# PE O-18:2_17:1

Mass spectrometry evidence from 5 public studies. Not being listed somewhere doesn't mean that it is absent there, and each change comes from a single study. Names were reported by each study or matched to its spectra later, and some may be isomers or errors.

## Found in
• tongue (Homo sapiens)	1 study
• MIA PaCa-2 cells (Homo sapiens)	1 study
• optic chiasm (Xenopus laevis)	1 study
• optic tectum (Xenopus laevis)	1 study

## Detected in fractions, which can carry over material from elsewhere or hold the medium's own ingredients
• SK-MEL-28 cells, extracellular vesicles (Homo sapiens)	1 study
• skeletal muscle, mitochondria (Mus musculus)	1 study